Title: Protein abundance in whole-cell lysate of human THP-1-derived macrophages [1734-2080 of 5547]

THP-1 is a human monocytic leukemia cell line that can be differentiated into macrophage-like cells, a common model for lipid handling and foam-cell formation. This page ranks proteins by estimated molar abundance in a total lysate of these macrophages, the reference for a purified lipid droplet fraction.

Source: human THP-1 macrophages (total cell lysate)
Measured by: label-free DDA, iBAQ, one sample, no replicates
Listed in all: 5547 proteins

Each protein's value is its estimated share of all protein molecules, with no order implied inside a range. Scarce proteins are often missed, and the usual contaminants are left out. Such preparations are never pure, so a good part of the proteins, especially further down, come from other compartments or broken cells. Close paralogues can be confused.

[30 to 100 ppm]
AP2-associated protein kinase 1 (AAK1): known location: cell membrane and membrane; ATP-binding cassette sub-family D member 1 (ABCD1): known location: peroxisome and mitochondrion; ATP-binding cassette sub-family D member 3 (ABCD3): known location: peroxisome; ATP-binding cassette sub-family F member 2 (ABCF2); Lysophosphatidylserine lipase ABHD12 (ABHD12): known location: endoplasmic reticulum; Short-chain specific acyl-CoA dehydrogenase, mitochondrial (ACADS): known location: mitochondrion; Cytoplasmic aconitate hydratase (ACO1): known location: cytoplasm and cytosol; Prostatic acid phosphatase (ACP3): known location: secreted and cell membrane; Aminoacylase-1 (ACY1): known location: cytoplasm; ADP-ribosylhydrolase ARH3 (ADPRS): known location: nucleus and cytoplasm; Acylglycerol kinase, mitochondrial (AGK): known location: mitochondrion.
1-acyl-sn-glycerol-3-phosphate acyltransferase epsilon (AGPAT5): known location: endoplasmic reticulum and nucleus; S-adenosylhomocysteine hydrolase-like protein 1 (AHCYL1/AHCYL2): known location: endoplasmic reticulum and cytoplasm; Adenylate kinase isoenzyme 6 (AK6): known location: cytoplasm and nucleus; A-kinase anchor protein 8 (AKAP8): known location: nucleus and nucleolus; Mitochondrial 10-formyltetrahydrofolate dehydrogenase (ALDH1L2): known location: mitochondrion; Aldehyde dehydrogenase, mitochondrial (ALDH2): known location: mitochondrion; AMP deaminase 3 (AMPD3); AP-1 complex subunit sigma-2 (AP1S2): known location: Golgi and cytoplasmic vesicle membrane; DNA dC->dU-editing enzyme APOBEC-3C (APOBEC3C): known location: nucleus and cytoplasm; Apolipoprotein B receptor (APOBR): known location: cell membrane; Apolipoprotein E (APOE): known location: secreted and extracellular space.
Arginine and glutamate-rich protein 1 (ARGLU1): known location: nucleus and chromosome; Rho guanine nucleotide exchange factor 40 (ARHGEF40): known location: cytoplasm; ADP-ribosylation factor-like protein 3 (ARL3): known location: Golgi and cytoplasm; Armadillo repeat-containing protein 10 (ARMC10): known location: endoplasmic reticulum and mitochondrion; Damage-control phosphatase ARMT1 (ARMT1); Aspartyl/asparaginyl beta-hydroxylase (ASPH): known location: endoplasmic reticulum and sarcoplasmic reticulum membrane; Endoplasmic reticulum transmembrane helix translocase (ATP13A1): known location: endoplasmic reticulum; ATP synthase peripheral stalk subunit F6, mitochondrial (ATP5PF): known location: mitochondrion; BAG family molecular chaperone regulator 2 (BAG2); Bcl-2 homologous antagonist/killer (BAK1): known location: mitochondrion; Pre-mRNA-splicing factor SPF27 (BCAS2): known location: nucleus and nucleolus.
Bleomycin hydrolase (BLMH): known location: cytoplasm and cytoplasmic granule; Tyrosine-protein kinase BTK (BTK): known location: cytoplasm and cell membrane; Protein BUD31 homolog (BUD31): known location: nucleus; UPF0669 protein C6orf120 (C6orf120): known location: secreted; UPF0598 protein C8orf82 (C8orf82); Cell adhesion molecule 1 (CADM1): known location: cell membrane and synapse; Probable cysteine--tRNA ligase, mitochondrial (CARS2): known location: mitochondrion; Caspase-1 (CASP1): known location: cytoplasm and cell membrane; Calpastatin (CAST); Carbonyl reductase [NADPH] 3 (CBR3): known location: cytoplasm; Coiled-coil domain-containing protein 43 (CCDC43).
CMRF35-like molecule 8 (CD300A): known location: cell membrane; Cyclin-dependent kinase 5 (CDK5): known location: cytoplasm and nucleus; CDK5 regulatory subunit-associated protein 3 (CDK5RAP3): known location: endoplasmic reticulum and cytoplasm; Cyclin-dependent kinase 6 (CDK6): known location: cytoplasm and nucleus; CDKN2AIP N-terminal-like protein (CDKN2AIPNL); Cyclin-dependent kinase 4 inhibitor C (CDKN2C); Chromodomain-helicase-DNA-binding protein 4 (CHD4): known location: nucleus and cytoplasm; Chitinase-3-like protein 1 (CHI3L1): known location: secreted and extracellular space; Charged multivesicular body protein 1a (CHMP1A): known location: cytoplasm and endosome membrane; Charged multivesicular body protein 5 (CHMP5): known location: cytoplasm and cytosol; Charged multivesicular body protein 6 (CHMP6): known location: endomembrane system and endosome membrane.
Calcineurin B homologous protein 1 (CHP1): known location: nucleus and cytoplasm; Probable cytosolic iron-sulfur protein assembly protein CIAO1 (CIAO1): known location: cytoplasm; Cytosolic iron-sulfur assembly component 2A (CIAO2A): known location: cytoplasm; Anamorsin (CIAPIN1): known location: cytoplasm and nucleus; CDGSH iron-sulfur domain-containing protein 1 (CISD1): known location: mitochondrion; CDGSH iron-sulfur domain-containing protein 2 (CISD2): known location: endoplasmic reticulum and mitochondrion; Creatine kinase B-type (CKB): known location: cytoplasm and cytosol; Clustered mitochondria protein homolog (CLUH): known location: cytoplasm and cytoplasmic granule; CCHC-type zinc finger nucleic acid binding protein (CNBP): known location: nucleus and cytoplasm; Bifunctional coenzyme A synthase (COASY): known location: cytoplasm and mitochondrion; COMM domain-containing protein 1 (COMMD1): known location: nucleus and cytoplasm.
COP9 signalosome complex subunit 3 (COPS3): known location: cytoplasm and nucleus; Carnitine O-palmitoyltransferase 1, liver isoform (CPT1A): known location: mitochondrion; Cleavage stimulation factor subunit 2 (CSTF2): known location: nucleus; Beta-catenin-like protein 1 (CTNNBL1): known location: nucleus and cytoplasm; Cytochrome b5 (CYB5A): known location: endoplasmic reticulum and microsome membrane; NADH-cytochrome b5 reductase 1 (CYB5R1): known location: membrane; Cytohesin-4 (CYTH4): known location: cell membrane; Disabled homolog 2 (DAB2): known location: cytoplasm and cytoplasmic vesicle; Aspartate--tRNA ligase, mitochondrial (DARS2): known location: mitochondrion; Deoxycytidylate deaminase (DCTD); Dynactin subunit 3 (DCTN3): known location: cytoplasm and cytoskeleton.
Dynactin subunit 6 (DCTN6): known location: cytoplasm and cytoskeleton; ATP-dependent RNA helicase DDX42 (DDX42): known location: cytoplasm and nucleus; Diacylglycerol O-acyltransferase 1 (DGAT1): known location: endoplasmic reticulum; D-glutamate cyclase, mitochondrial (DGLUCY): known location: mitochondrion; Disks large-associated protein 4 (DLGAP4): known location: membrane; Distal membrane-arm assembly complex protein 2 (DMAC2): known location: mitochondrion; DnaJ homolog subfamily A member 3, mitochondrial (DNAJA3): known location: mitochondrion and cytoplasm; DnaJ homolog subfamily C member 11 (DNAJC11): known location: mitochondrion; Docking protein 2 (DOK2); Early endosome antigen 1 (EEA1): known location: cytoplasm and early endosome membrane; Probable RNA-binding protein EIF1AD (EIF1AD): known location: nucleus.
Translation initiation factor eIF2B subunit delta (EIF2B4): known location: cytoplasm and cytosol; Endoplasmic reticulum membrane protein complex subunit 7 (EMC7): known location: endoplasmic reticulum; ER membrane protein complex subunit 8 (EMC8): known location: endoplasmic reticulum; Echinoderm microtubule-associated protein-like 4 (EML4): known location: cytoplasm and cytoskeleton; Protein 4.1 (EPB41): known location: cytoplasm and cytoskeleton; Endoplasmic reticulum-Golgi intermediate compartment protein 2 (ERGIC2): known location: endoplasmic reticulum and Golgi; Erlin-1 (ERLIN1): known location: endoplasmic reticulum; Exosome complex component RRP42 (EXOSC7): known location: nucleus and nucleolus; Fatty acid-binding protein, heart (FABP3): known location: cytoplasm; Oxaloacetate tautomerase FAHD1, mitochondrial (FAHD1): known location: mitochondrion and cytoplasm; Protein FAM3C (FAM3C): known location: secreted and cytoplasmic vesicle.
Fructose-1,6-bisphosphatase 1 (FBP1); IgG receptor FcRn large subunit p51 (FCGRT): known location: cell membrane and endosome membrane; FK506-binding protein 15 (FKBP15): known location: cytoplasm and cell projection; Flotillin-2 (FLOT2): known location: cell membrane and membrane; Ketosamine-3-kinase (FN3KRP); FERM domain-containing protein 8 (FRMD8): known location: cytoplasm and cytosol; Ferritin light chain (FTL): known location: cytoplasmic vesicle and autophagosome; Ras GTPase-activating protein-binding protein 2 (G3BP2): known location: cytoplasm and stress granule; Gamma-aminobutyric acid receptor-associated protein (GABARAP/GABARAPL1): known location: cytoplasmic vesicle and autophagosome membrane; Polypeptide N-acetylgalactosaminyltransferase 2 (GALNT2): known location: Golgi and secreted; Glycine amidinotransferase, mitochondrial (GATM): known location: mitochondrion and cytoplasm.
Elongation factor G, mitochondrial (GFM1): known location: mitochondrion; GMP reductase 2 (GMPR2); Guanine nucleotide-binding protein subunit beta-4 (GNB4); Guanine nucleotide-binding protein-like 3 (GNL3): known location: nucleus and nucleolus; Vesicle transport protein GOT1B (GOLT1B): known location: Golgi; Gasdermin-D (GSDMD): known location: cytoplasm and cytosol; GTP-binding protein 4 (GTPBP4): known location: nucleus and nucleolus; GDH/6PGL endoplasmic bifunctional protein (H6PD): known location: endoplasmic reticulum; Hydroxyacylglutathione hydrolase, mitochondrial (HAGH): known location: mitochondrion and cytoplasm; Histone acetyltransferase type B catalytic subunit (HAT1): known location: nucleus and mitochondrion; Hepatitis A virus cellular receptor 2 (HAVCR2): known location: cell membrane and cell junction.
5'-deoxynucleotidase HDDC2 (HDDC2); HIG1 domain family member 1A, mitochondrial (HIGD1A): known location: mitochondrion; HLA class I histocompatibility antigen, B alpha chain (HLA-B): known location: cell membrane and endoplasmic reticulum; HLA class I histocompatibility antigen, C alpha chain (HLA-C): known location: cell membrane and endoplasmic reticulum; Porphobilinogen deaminase (HMBS): known location: cytoplasm and cytosol; Heterogeneous nuclear ribonucleoprotein H2 (HNRNPH2): known location: nucleus and nucleoplasm; Heparan sulfate 2-O-sulfotransferase 1 (HS2ST1): known location: Golgi; Hydroxysteroid dehydrogenase-like protein 2 (HSDL2): known location: peroxisome and mitochondrion; Isocitrate dehydrogenase [NAD] subunit gamma, mitochondrial (IDH3G): known location: mitochondrion; Cation-independent mannose-6-phosphate receptor (IGF2R): known location: Golgi and endosome membrane; L-amino-acid oxidase (IL4I1): known location: secreted and lysosome.
Inverted formin-2 (INF2): known location: cytoplasm and perinuclear region; Integrin alpha-V (ITGAV): known location: cell membrane and cell junction; Isovaleryl-CoA dehydrogenase, mitochondrial (IVD): known location: mitochondrion; Protein jagunal homolog 1 (JAGN1): known location: endoplasmic reticulum; Jupiter microtubule associated homolog 1 (JPT1): known location: nucleus and cytoplasm; Kinesin-like protein KIF2A (KIF2A): known location: cytoplasm and cytoskeleton; Importin subunit alpha-1 (KPNA2): known location: cytoplasm and nucleus; KRR1 small subunit processome component homolog (KRR1): known location: nucleus and nucleolus; La-related protein 7 (LARP7): known location: nucleus and nucleoplasm; Lysosomal acid lipase/cholesteryl ester hydrolase (LIPA): known location: lysosome; Lipoprotein lipase (LPL): known location: cell membrane and secreted.
Leupaxin (LPXN): known location: cytoplasm and cell junction; Volume-regulated anion channel subunit LRRC8C (LRRC8C): known location: cell membrane and endoplasmic reticulum; Lymphocyte-specific protein 1 (LSP1): known location: cell membrane; Complex III assembly factor LYRM7 (LYRM7): known location: mitochondrion; Cation-dependent mannose-6-phosphate receptor (M6PR): known location: lysosome; Dolichyl-diphosphooligosaccharide--protein glycosyltransferase subunit MAGT1 (MAGT1): known location: cell membrane and endoplasmic reticulum; Microtubule-associated protein 4 (MAP4): known location: cytoplasm and cytoskeleton; MAP kinase-activated protein kinase 2 (MAPKAPK2): known location: cytoplasm and nucleus; Methionine--tRNA ligase, cytoplasmic (MARS1): known location: cytoplasm and cytosol; Membrane-bound acylglycerophosphatidylinositol O-acyltransferase MBOAT7 (MBOAT7): known location: endoplasmic reticulum; DNA replication licensing factor MCM3 (MCM3): known location: nucleus and chromosome.
DNA replication licensing factor MCM4 (MCM4): known location: nucleus and chromosome; DNA replication licensing factor MCM5 (MCM5): known location: nucleus and chromosome; DNA replication licensing factor MCM6 (MCM6): known location: nucleus and chromosome; Mapk-regulated corepressor-interacting protein 1 (MCRIP1): known location: nucleus and cytoplasm; Alternative protein MKKS (MKKS); Large ribosomal subunit protein uL1m (MRPL1): known location: mitochondrion; Large ribosomal subunit protein uL14m (MRPL14): known location: mitochondrion; Large ribosomal subunit protein bL21m (MRPL21): known location: mitochondrion; Large ribosomal subunit protein uL22m (MRPL22): known location: mitochondrion; Large ribosomal subunit protein uL24m (MRPL24): known location: mitochondrion; Large ribosomal subunit protein uL3m (MRPL3): known location: mitochondrion.
Large ribosomal subunit protein bL33m (MRPL33): known location: mitochondrion; Large ribosomal subunit protein mL37 (MRPL37): known location: mitochondrion; Large ribosomal subunit protein mL41 (MRPL41): known location: mitochondrion; Large ribosomal subunit protein mL43 (MRPL43): known location: mitochondrion; Large ribosomal subunit protein mL44 (MRPL44): known location: mitochondrion; Large ribosomal subunit protein uL29m (MRPL47): known location: mitochondrion; Large ribosomal subunit protein mL48 (MRPL48): known location: mitochondrion; Large ribosomal subunit protein mL49 (MRPL49): known location: mitochondrion; Large ribosomal subunit protein mL62 (MRPL58): known location: mitochondrion; Large ribosomal subunit protein bL9m (MRPL9): known location: mitochondrion; Small ribosomal subunit protein mS25 (MRPS25): known location: mitochondrion.
Small ribosomal subunit protein mS34 (MRPS34): known location: mitochondrion; Small ribosomal subunit protein uS7m (MRPS7): known location: mitochondrion; Methylsterol monooxygenase 1 (MSMO1): known location: endoplasmic reticulum; Methylenetetrahydrofolate reductase (NADPH) (MTHFR); Exosome RNA helicase MTR4 (MTREX): known location: nucleus and nucleoplasm; Metaxin-2 (MTX2): known location: mitochondrion; c-Myc-binding protein (MYCBP): known location: cytoplasm and nucleus; Unconventional myosin-Ig (MYO1G): known location: cell membrane and cell projection; NAD kinase 2, mitochondrial (NADK2): known location: mitochondrion; RNA cytidine acetyltransferase (NAT10): known location: nucleus and nucleolus; SH2/SH3 adapter protein NCK1 (NCK1): known location: cytoplasm and endoplasmic reticulum.
Protein NDRG3 (NDRG3); NADH dehydrogenase [ubiquinone] 1 beta subcomplex subunit 3 (NDUFB3): known location: mitochondrion; NADH dehydrogenase [ubiquinone] flavoprotein 1, mitochondrial (NDUFV1): known location: mitochondrion; Serine/threonine-protein kinase Nek9 (NEK9): known location: cytoplasm and nucleus; N-myc-interactor (NMI): known location: cytoplasm and nucleus; Nucleolar protein 16 (NOP16): known location: nucleus and nucleolus; 28S rRNA (cytosine(4447)-C(5))-methyltransferase (NOP2): known location: nucleus and nucleolus; Glucocorticoid receptor (NR3C1): known location: cytoplasm and nucleus; 5'(3')-deoxyribonucleotidase, cytosolic type (NT5C): known location: cytoplasm; NudC domain-containing protein 2 (NUDCD2): known location: chromosome and centromere; Nuclear pore membrane glycoprotein 210 (NUP210): known location: nucleus and nuclear pore complex.
Nuclear pore complex protein Nup85 (NUP85): known location: nucleus and nuclear pore complex; Nuclear pore complex protein Nup93 (NUP93): known location: nucleus and nuclear pore complex; 2'-5'-oligoadenylate synthase 2 (OAS2): known location: cytoplasm and perinuclear region; UDP-N-acetylglucosamine--peptide N-acetylglucosaminyltransferase 110 kDa subunit (OGT): known location: nucleus and cytoplasm; Dynamin-like GTPase OPA1, mitochondrial (OPA1): known location: mitochondrion; Optic atrophy 3 protein (OPA3): known location: mitochondrion; 5-oxoprolinase (OPLAH): known location: cytoplasm and cytosol; Serine/threonine-protein kinase OSR1 (OXSR1): known location: cytoplasm; Phosphoprotein associated with glycosphingolipid-enriched microdomains 1 (PAG1): known location: cell membrane; Polyadenylate-binding protein-interacting protein 1 (PAIP1): known location: cytoplasm; Bifunctional 3'-phosphoadenosine 5'-phosphosulfate synthase 1 (PAPSS1).
Lymphokine-activated killer T-cell-originated protein kinase (PBK); Pterin-4-alpha-carbinolamine dehydratase (PCBD1): known location: cytoplasm and nucleus; Retinal rod rhodopsin-sensitive cGMP 3',5'-cyclic phosphodiesterase subunit delta (PDE6D): known location: cytoplasm and cytosol; Protein disulfide-isomerase A5 (PDIA5): known location: endoplasmic reticulum; PDZ and LIM domain protein 2 (PDLIM2): known location: cytoplasm and nucleus; Peflin (PEF1): known location: cytoplasm and endoplasmic reticulum; Pescadillo homolog (PES1): known location: nucleus and nucleolus; Peptidyl-prolyl cis-trans isomerase NIMA-interacting 1 (PIN1): known location: nucleus and cytoplasm; PITH domain-containing protein 1 (PITHD1): known location: cytoplasm; Lysosomal phospholipase A and acyltransferase (PLA2G15): known location: lysosome and secreted; Phospholipase A-2-activating protein (PLAA): known location: nucleus and cytoplasm.
Urokinase plasminogen activator surface receptor (PLAUR): known location: cell membrane and cell projection; 1-phosphatidylinositol 4,5-bisphosphate phosphodiesterase beta-2 (PLCB2); Plectin (PLEC): known location: cytoplasm and cytoskeleton; Pleckstrin homology domain-containing family A member 2 (PLEKHA2): known location: cytoplasm and cell membrane; Pleiotropic regulator 1 (PLRG1): known location: nucleus; Phospholipid scramblase 1 (PLSCR1): known location: cell membrane and nucleus; Probable thioesterase PNKD (PNKD): known location: cell membrane and mitochondrion; Polyribonucleotide nucleotidyltransferase 1, mitochondrial (PNPT1): known location: cytoplasm and mitochondrion; GDP-fucose protein O-fucosyltransferase 1 (POFUT1): known location: endoplasmic reticulum; DNA-directed RNA polymerases I and III subunit RPAC1 (POLR1C): known location: nucleus and nucleolus; DNA-directed RNA polymerases I, II, and III subunit RPABC1 (POLR2E): known location: nucleus and nucleolus.
DNA-directed RNA polymerases I, II, and III subunit RPABC5 (POLR2L): known location: nucleus and nucleolus; POTE ankyrin domain family member E (POTEE/POTEF); Peptidyl-prolyl cis-trans isomerase D (PPID): known location: cytoplasm and nucleus; Serine/threonine-protein phosphatase 2A 56 kDa regulatory subunit alpha isoform (PPP2R5A): known location: cytoplasm and nucleus; Serine/threonine-protein phosphatase 2A 56 kDa regulatory subunit delta isoform (PPP2R5D): known location: cytoplasm and nucleus; Polyglutamine-binding protein 1 (PQBP1): known location: nucleus and cytoplasmic granule; Guanine nucleotide-exchange factor SEC12 (PREB): known location: endoplasmic reticulum and nucleus; 5'-AMP-activated protein kinase subunit gamma-1 (PRKAG1); U4/U6 small nuclear ribonucleoprotein Prp31 (PRPF31): known location: nucleus and cajal body; Pre-mRNA-processing factor 40 homolog A (PRPF40A): known location: nucleus; Protein PRRC1 (PRRC1): known location: Golgi and cytoplasm.
PC4 and SFRS1-interacting protein (PSIP1): known location: nucleus; 26S proteasome non-ATPase regulatory subunit 10 (PSMD10): known location: cytoplasm and nucleus; 26S proteasome non-ATPase regulatory subunit 5 (PSMD5); Phosphatidylserine synthase 1 (PTDSS1): known location: endoplasmic reticulum; N-acetyltaurine hydrolase (PTER): known location: cytoplasm and cytosol; Protein tyrosine phosphatase type IVA 2 (PTP4A2): known location: cell membrane and early endosome; Receptor-type tyrosine-protein phosphatase epsilon (PTPRE): known location: cell membrane and cytoplasm; Peptidyl-tRNA hydrolase 2, mitochondrial (PTRH2): known location: mitochondrion; Pseudouridylate synthase 1 homolog (PUS1): known location: mitochondrion and nucleus; Uncharacterized protein FLJ45252 (Q6ZSR9); Ras-related protein Rab-27A (RAB27A): known location: membrane and melanosome.
Rab3 GTPase-activating protein non-catalytic subunit (RAB3GAP2): known location: cytoplasm and endoplasmic reticulum; Ras-related protein Rab-5A (RAB5A): known location: cell membrane and early endosome membrane; Geranylgeranyl transferase type-2 subunit alpha (RABGGTA); Rab-like protein 6 (RABL6): known location: cytoplasm and nucleus; Ran-binding protein 3 (RANBP3): known location: cytoplasm and nucleus; Histone-binding protein RBBP7 (RBBP7): known location: nucleus; Reticulocalbin-2 (RCN2): known location: endoplasmic reticulum; Radixin (RDX): known location: cell membrane and cytoplasm; Raftlin (RFTN1): known location: cell membrane and cytoplasm; Regulator of G-protein signaling 10 (RGS10): known location: cytoplasm and cytosol; Mitochondrial Rho GTPase 2 (RHOT2): known location: mitochondrion.
Chaperone Ric-8A (RIC8A): known location: cytoplasm and cell cortex; Regulator of microtubule dynamics protein 3 (RMDN3): known location: mitochondrion and cytoplasm; Required for meiotic nuclear division protein 1 homolog (RMND1): known location: mitochondrion; Reactive oxygen species modulator 1 (ROMO1): known location: mitochondrion; Replication protein A 70 kDa DNA-binding subunit (RPA1): known location: nucleus and pml body; Large ribosomal subunit protein eL42 (RPL36A): known location: cytoplasm; Ribosomal protein uL30-like (RPL7L1); Ribosomal protein S6 kinase alpha-3 (RPS6KA3): known location: nucleus and cytoplasm; Ribosome-binding protein 1 (RRBP1): known location: endoplasmic reticulum; RRP12-like protein (RRP12): known location: nucleus and nucleolus; Reticulon-1 (RTN1): known location: endoplasmic reticulum and Golgi.
Reticulon-3 (RTN3): known location: endoplasmic reticulum and Golgi; Spliceosome associated factor 3, U4/U6 recycling protein (SART3): known location: nucleus and nucleoplasm; Stromal cell-derived factor 2-like protein 1 (SDF2L1): known location: endoplasmic reticulum; Succinate dehydrogenase [ubiquinone] iron-sulfur subunit, mitochondrial (SDHB): known location: mitochondrion; Selenoprotein H (SELENOH); Small EDRK-rich factor 2 (SERF2); Endophilin-A2 (SH3GL1): known location: cytoplasm and early endosome membrane; Tyrosine-protein phosphatase non-receptor type substrate 1 (SIRPA/SIRPB1): known location: membrane; Sialin (SLC17A5): known location: basolateral cell membrane and cytoplasmic vesicle; Electrogenic aspartate/glutamate antiporter SLC25A13, mitochondrial (SLC25A13): known location: mitochondrion; Large neutral amino acids transporter small subunit 1 (SLC7A5): known location: apical cell membrane and cell membrane.
Small acidic protein (SMAP); Survival of motor neuron-related-splicing factor 30 (SMNDC1): known location: nucleus and cajal body; Spermine synthase (SMS); WD40 repeat-containing protein SMU1 (SMU1): known location: cytoplasm and nucleus; Vacuolar-sorting protein SNF8 (SNF8): known location: cytoplasm and endosome membrane; Sorting nexin-18 (SNX18): known location: endomembrane system and endosome membrane; Sorting nexin-27 (SNX27): known location: early endosome membrane and cytoplasm; Superoxide dismutase [Cu-Zn] (SOD1): known location: cytoplasm and nucleus; C-Jun-amino-terminal kinase-interacting protein 4 (SPAG9): known location: cytoplasm and perinuclear region; Maspardin (SPG21): known location: cytoplasm and cytosol; Signal recognition particle subunit SRP54 (SRP54): known location: nucleus and cytoplasm.
Protein SSXT (SS18): known location: nucleus; Stromal interaction molecule 1 (STIM1): known location: cell membrane and endoplasmic reticulum; Serine/threonine-protein kinase 4 (STK4): known location: cytoplasm and nucleus; Spermatid perinuclear RNA-binding protein (STRBP): known location: cytoplasm; E3 ubiquitin-protein ligase CHIP (STUB1): known location: cytoplasm and nucleus; Small ubiquitin-related modifier 1 (SUMO1): known location: nucleus and cytoplasm; SUN domain-containing protein 2 (SUN2): known location: nucleus and endosome membrane; ATP-dependent RNA helicase SUPV3L1, mitochondrial (SUPV3L1): known location: nucleus and mitochondrion; Antigen peptide transporter 1 (TAP1): known location: endoplasmic reticulum; Tapasin (TAPBP): known location: endoplasmic reticulum; Deoxyribonuclease TATDN1 (TATDN1): known location: nucleus.
Tubulin-specific chaperone E (TBCE): known location: cytoplasm and cytoskeleton; Transcription elongation factor A protein 1 (TCEA1): known location: nucleus; Transcription elongation regulator 1 (TCERG1): known location: nucleus; THUMP domain-containing protein 1 (THUMPD1); Mitochondrial import inner membrane translocase subunit Tim23 (TIMM23/TIMM23B): known location: mitochondrion; Toll-like receptor 2 (TLR2): known location: membrane and cytoplasmic vesicle; Protein lifeguard 3 (TMBIM1): known location: membrane and lysosome; Bax inhibitor 1 (TMBIM6); Tumor necrosis factor alpha-induced protein 8-like protein 3 (TNFAIP8L3): known location: cytoplasm and cell membrane; Serine/threonine-protein kinase TNNI3K (TNNI3K): known location: nucleus and cytoplasm; Mitochondrial import receptor subunit TOM34 (TOMM34): known location: cytoplasm and mitochondrion.
Thiamine pyrophosphokinase 1 (TPK1); TNF receptor-associated factor 1 (TRAF1); Trafficking protein particle complex subunit 5 (TRAPPC5): known location: Golgi and endoplasmic reticulum; E3 ubiquitin-protein ligase TRIM21 (TRIM21): known location: cytoplasm and cytoplasmic vesicle; Elongation factor Ts, mitochondrial (TSFM): known location: mitochondrion; Tumor susceptibility gene 101 protein (TSG101): known location: cytoplasm and early endosome membrane; Translin-associated protein X (TSNAX): known location: cytoplasm and perinuclear region; Tubulin alpha-4A chain (TUBA4A): known location: cytoplasm and cytoskeleton; Tubulin beta-2A chain (TUBB2A/TUBB2B): known location: cytoplasm and cytoskeleton; Tubulin gamma-1 chain (TUBG1/TUBG2): known location: cytoplasm and cytoskeleton; Twinfilin-1 (TWF1): known location: cytoplasm and cytoskeleton.
Ubiquitin-like modifier-activating enzyme 7 (UBA7): known location: cytoplasm and nucleus; Ubiquitin-conjugating enzyme E2 E1 (UBE2E1): known location: nucleus; Ubiquitin-conjugating enzyme E2 Z (UBE2Z): known location: cytoplasm and nucleus; Protein unc-45 homolog A (UNC45A): known location: cytoplasm and perinuclear region; Ubiquitin carboxyl-terminal hydrolase 5 (USP5): known location: cytoplasm and stress granule; Protein VAC14 homolog (VAC14): known location: endosome membrane and microsome membrane; Vesicle-associated membrane protein-associated protein B/C (VAPB): known location: endoplasmic reticulum; Vacuolar ATPase assembly integral membrane protein VMA21 (VMA21): known location: endoplasmic reticulum and cytoplasmic vesicle; Vacuolar protein sorting-associated protein 16 homolog (VPS16): known location: late endosome membrane and lysosome; WD repeat- and FYVE domain-containing protein 4 (WDFY4): known location: early endosome and endoplasmic reticulum; Ribosome biogenesis protein WDR12 (WDR12): known location: nucleus and nucleolus.
Exportin-T (XPOT): known location: nucleus and cytoplasm; Protein YIF1B (YIF1B): known location: endoplasmic reticulum and Golgi; Protein archease (ZBTB8OS); Zinc finger CCCH-type antiviral protein 1 (ZC3HAV1): known location: cytoplasm and nucleus; E3 ubiquitin-protein ligase ZNF598 (ZNF598): known location: cytoplasm and cytosol; Protein ZNRD2 (ZNRD2): known location: cytoplasm.